**Sass6 Spindle assembly abnormal protein 6 homolog, Mus musculus [Q80UK7]**

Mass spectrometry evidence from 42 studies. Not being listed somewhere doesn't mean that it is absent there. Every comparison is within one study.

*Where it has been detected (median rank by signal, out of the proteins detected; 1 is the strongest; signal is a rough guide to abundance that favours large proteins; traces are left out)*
  MutuDC cells: #2800 of 6400 (1 study)
  diaphragm: #2800 of 6100 (1 study)
  bone marrow-derived macrophages: #3400 of 7800 (1 study)
  Th2 cells: #3400 of 7200 (2 studies, 2300 to 4500)
  round spermatids: #3500 of 7000 (1 study)
  E0771 cells: #3200 of 6000 (1 study)
  neural stem cells: #3300 of 6200 (2 studies, 2000 to 4700)
  RAW264.7 cells: #3100 of 4900 (1 study)
  embryonic stem cells: #3400 of 6100 (5 studies, 1900 to 4500)
  blood progenitor cells: #4200 of 8300 (1 study)
  embryonic fibroblasts: #3900 of 6800 (4 studies, 800 to 4700)
  spermatocytes: #4200 of 7000 (1 study)
  B16-F10 cells: #4400 of 7400 (1 study)
  bone marrow inflammatory monocytes: #4300 of 6700 (1 study)
  lymph node T cells: #4500 of 7000 (1 study)
  CD8+ T cells: #4300 of 6200 (2 studies, 3900 to 4600)
  MH22a cells: #4300 of 6300 (1 study)
  cytotoxic T cells: #4600 of 6800 (2 studies, 4500 to 4600)
  ML-1 cells: #4800 of 7100 (1 study)

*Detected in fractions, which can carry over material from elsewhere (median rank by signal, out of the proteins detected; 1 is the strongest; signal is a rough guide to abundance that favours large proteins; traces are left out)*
  RAW264.7 cells, phagosomes: #210 of 2800 (1 study)
  bone marrow, membranes: #1700 of 8500 (1 study)

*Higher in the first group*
  anti-CD40 + IL-4 (40 h) vs naive — B cells purified from lymph nodes of adult C57BL/6 mice — quantified only in CD40 + IL-4 (n=3)
  anti-IgM (40 h) vs naive — B cells purified from lymph nodes of adult C57BL/6 mice — quantified only in IgM (n=3)
  anti-IgM + anti-CD40 (40 h) vs naive — B cells purified from lymph nodes of adult C57BL/6 mice — quantified only in IgM + CD40 (n=3)
  anti-IgM + anti-CD40 + IL-4 (40 h) vs naive — B cells purified from lymph nodes of adult C57BL/6 mice — quantified only in IgM + CD40 + IL-4 (n=3)
  anti-IgM + IL-4 (40 h) vs naive — B cells purified from lymph nodes of adult C57BL/6 mice — quantified only in IgM + IL-4 (n=3)
  S phase vs late G1 phase — activated OT-1 CD8 T cells expanded in culture from mouse lymph nodes, fixed and sorted by cell cycle phase — 1.7-fold (n=3)
  G2 and M phase vs late G1 phase — activated OT-1 CD8 T cells expanded in culture from mouse lymph nodes, fixed and sorted by cell cycle phase — 1.8-fold (n=3)
  CD3/CD28 stimulation for 48 h vs not stimulated, Foxk1 knockout — CD8+ T cells from wild-type mice — quantified only in KO 48 h (n=4)
  24 h of epiblast-like cell induction vs untreated — mouse embryonic stem cells (E14TG2a) differentiated towards epiblast-like cells — 1.7-fold (n=4)
  Mycobacterium tuberculosis infection (MOI 5, 24 h) vs uninfected — J774.2 mouse macrophage cells — 1.6-fold (n=3)
  low arginine vs normal arginine medium, both with DMSO — mouse MBEC4 brain microvascular endothelial cells — 1.5-fold (n=3)
  low arginine vs normal arginine medium, both with GCN2iB — mouse MBEC4 brain microvascular endothelial cells — 1.6-fold (n=3)
  zygotene vs leptotene spermatocytes — sorted male germ cells from mouse testis — 1.6-fold (n=3)

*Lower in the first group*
  Eif4a1 knockout vs wild type — splenic B cells from Cd23-cre mice activated for 24 h on CD40L-expressing feeder cells with IL-4 — quantified only in Control (n=3)
  TLR9 ligand added vs none, in Rock1 knockout B cells stimulated with anti-IgM and anti-CD40 — splenic CD23+ B cells from mice, purified and stimulated in vitro — 1.4-fold (n=4)
  DSS colitis day 10 vs healthy — decellularized extracellular matrix of colon from mice — 1.9-fold (n=5)
  DSS colitis day 80 vs healthy — decellularized extracellular matrix of colon from mice — 2.1-fold (n=5)
  CYLD-deficient vs wild-type, day 3 of reprogramming — mouse embryonic fibroblasts and early iPSC colonies during reprogramming with Yamanaka factors — quantified only in WT day 3 (n=3)
  day 3 vs day 0 of reprogramming, wild-type — mouse embryonic fibroblasts and early iPSC colonies during reprogramming with Yamanaka factors — 2-fold (n=3)
  6-AN/Cys@ZIF-8 (24 h) vs untreated — mouse Hepa1-6 hepatoma cells — 1.9-fold (n=4)
  CpG vs mock — MutuDC dendritic cell line from mouse — 1.8-fold (n=3)
  IFN-γ and LPS (24 h) vs untreated — mouse RAW264.7 macrophage cell line — 7.7-fold (n=3, technical repeats)
  round spermatids vs late diplotene spermatocytes — sorted male germ cells from mouse testis — 2.4-fold (n=3)

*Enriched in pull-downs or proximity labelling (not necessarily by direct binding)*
  TRF2 ChIP vs IgG ChIP — ChIP pull-downs of crosslinked chromatin from mouse R1E embryonic stem cells — quantified only in TRF2 ChIP (n=4)